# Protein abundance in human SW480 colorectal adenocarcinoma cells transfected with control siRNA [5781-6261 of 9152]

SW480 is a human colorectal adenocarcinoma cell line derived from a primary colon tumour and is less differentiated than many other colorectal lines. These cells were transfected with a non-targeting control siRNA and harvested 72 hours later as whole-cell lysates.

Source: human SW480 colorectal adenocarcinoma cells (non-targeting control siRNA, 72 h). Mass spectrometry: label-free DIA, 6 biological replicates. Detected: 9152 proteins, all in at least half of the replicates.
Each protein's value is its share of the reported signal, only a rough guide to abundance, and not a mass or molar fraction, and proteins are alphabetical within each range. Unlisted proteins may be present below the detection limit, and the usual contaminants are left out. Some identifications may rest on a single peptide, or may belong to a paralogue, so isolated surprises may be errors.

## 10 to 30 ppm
ABCC3
ABHD17B
ABRACL
ACAD11
ACBD5
ADAM19
ADAT2
AFF1
AIG1
AKAP10
ALG6
ALKBH2
ALKBH3
ALS2
AMZ2
ANAPC15
ANAPC16
ANKRD27
ANKS1A
ANXA8L1
ARFRP1
ARID4B
ARLN
ARPIN
ASB9
ASF1A
ASXL2
ATE1
ATG12
ATG13
ATXN1
ATXN1L
B4GAT1
BAG4
BCL7C
BCOR
BIRC5
BLOC1S5
BOLA1
BORCS6
BRAF
BRD7
BRD9
BRF1
C11orf68
C1GALT1
C1GALT1C1
C6orf47
C7orf25
CA8
CALB2
CAMK2D
CAMKK2
CAP2
CAPN7
CARD10
CARD9
CCDC127
CCDC90B
CCDC91
CD276
CD55
CDC42EP2
CDCA2
CDKN1A
CEBPB
CEBPZOS
CENPE
CENPH
CENPI
CENPM
CENPX
CEP41
CFAP58
CGN
CHCHD10
CHEK2
CHML
CLASRP
CLCN5
CLDN12
CLDND1
CLEC16A
CLN5
CLSPN
COMMD7
COQ10A
COQ10B
COQ5
COQ6
CPA4
CPTP
CRB3
CRELD2
CTNNBIP1
CTSL
CTSV
CTTNBP2NL
CUEDC1
CYB561D2
CYFIP2
CYHR1
DAXX
DCDC2
DCP1B
DDHD2
DDR1
DDX11
DDX19B
DEGS1
DGKH
DHX32
DIPK2A
DIS3L2
DLG5
DMAC1
DNAJC15
DOLPP1
DTL
DTNBP1
DYRK1B
E2F4
EBAG9
EDEM2
EEF1AKMT2
EEPD1
EFR3B
EIF4EBP1
ENOSF1
EPM2AIP1
EVA1A
EXOC6B
F3
FADS2
FAM133B
FAM241A
FASTKD1
FBXL20
FBXO45
FCHSD2
FECH
FEZ2
FKBP14
FNBP1
FSD1
G6PC3
GALNT3
GALNT4
GAMT
GATAD1
GDE1
GEMIN6
GEMIN8
GEN1
GFM2
GID4
GIT2
GLS2
GMEB1
GOLGA3
GPAT4
GPR89A/GPR89B
GPSM2
GTF2A1
GTPBP3
HAUS2
HAUS3
HDAC5
HDAC8
HEATR6
HELZ
HERC1
HOMER1
HOXB5
HS2ST1
HSCB
HSPG2
HUS1
ICE1
ICE2
IFIH1
IFIT5
IGFBP3
IGSF8
IKBKB
IKBKG
IMPACT
INO80
INPP5B
IP6K1
IQSEC2
IRF2
IRF5
IRS1
IVNS1ABP
JUND
KATNAL1
KDM5D
KDM6A
KIAA0930
KIAA1671
KLHL29
KLHL42
KMT2B
KTI12
LCK
LDAF1
LDLRAP1
LGALS7
LIG4
LIPE
LPCAT4
LRRC8C
LZTS1
LZTS2
MAD2L1BP
MAD2L2
MAGED1
MAN1B1
MAP3K5
MAPK8IP3
MAU2
MED18
MED19
MED21
MED7
MEST
METTL14
MICAL1
MID1IP1
MINDY1
MINDY4
MINK1
MIS12
MISP3
MMS22L
MON1B
MROH1
MRPL32
MSL2
MSRB2
MST1R
MTG2
MTMR10
MTO1
MYO9A
MZT2B
NARF
NCOA3
NCOA4
NCOR2
NDRG2
NDUFA1
NEB
NET1
NHEJ1
NHSL3
NIN
NOP10
NOPCHAP1
NOS1AP
NPAT
NPTX2
NPTXR
NRBF2
NSL1
NSMAF
NSMCE2
NUDT3
NVL
NXT1
OBI1
OFD1
OIP5
OMA1
OPLAH
ORC1
OSBPL6
OSTM1
OTUB2
OTUD7B
PABIR2
PALLD
PANK3
PARP12
PARP2
PASD1
PASK
PAXIP1
PBX3
PCBP4
PDE4D
PDPK1
PECR
PEX5
PHAF1
PIAS4
PIK3CA
PIK3R2
PIP5K1A
PLEKHF1
PMS1
PNKD
PNPLA4
PNPLA8
POC1A
POLE2
POMGNT1
PORCN
PPDPF
PPIP5K1
PPM1H
PPP1R35
PPP1R37
PPP1R3D
PPP2R2D
PPT2
PRKAG2
PSEN1
PSG6
PSMC3IP
PSRC1
PTPRE
PXMP2
PYGO2
QSOX1
RAB11FIP5
RAPGEF6
RASSF8
RB1CC1
RBL1
RETREG2
RFWD3
RGCC
RGS19
RHPN2
RICTOR
RILPL1
RING1
RIPK3
RMI1
RNF220
RNF25
RNF31
RPGRIP1L
RPL22L1
RPUSD4
RRP36
RSL24D1
RTN4R
RXRB
SAA2
SAPCD2
SCML2
SDK1
SELENOS
SEPTIN3
SETD1A
SETDB2
SGK3
SGO2
SH3RF1
SIK2
SIN3B
SIRT3
SKIL
SLC11A2
SLC15A4
SLC25A46
SLC27A1
SLC30A1
SLC38A2
SLC39A14
SLC43A3
SLC49A4
SLC4A7
SLC52A2
SLC7A8
SLC9A6
SMARCAL1
SMIM20
SNAPC4
SNX11
SNX16
SNX24
SOX13
SP1
SPDL1
SPICE1
SPINDOC
SPIRE1
SPNS1
SRGAP1
SSNA1
ST7
STAMBPL1
STARD10
STEAP3
STIM2
STXBP6
SULF2
SUPT20H
SUV39H1
TACC2
TADA2B
TADA3
TAF1
TAF1L
TAF9B
TANK
TATDN2
TBC1D17
TBC1D25
TCIRG1
THBS1
TIMM17A
TIMP1
TINAGL1
TLCD3A
TMEM120A
TMEM131
TMEM147
TMEM181
TMEM256
TMEM65
TMOD1
TMUB2
TNFRSF10A
TNIP1
TNRC6C
TRAPPC2/TRAPPC2B
TRIM2
TRIM44
TRMT13
TSKU
TSPAN15
TTC13
TTL
TUT4
TXNIP
TYW1
UBE2J2
UBOX5
UBTD2
UGT1A8
UQCC5
UQCC6
USB1
USP20
USP33
VANGL1
VAV2
VMA12
VPS26C
VPS39
VRK2
WASF3
WASHC2C
WASHC3
WDR24
WDR54
WDR7
WDR89
WDTC1
WFDC2
WNT6
WWC1
XPO6
YIF1B
ZBTB45
ZBTB8OS
ZER1
ZFAND1
ZMYM1
ZNF106
ZNF451
ZNF574
ZNF592
ZNF609
ZNF703
ZNF740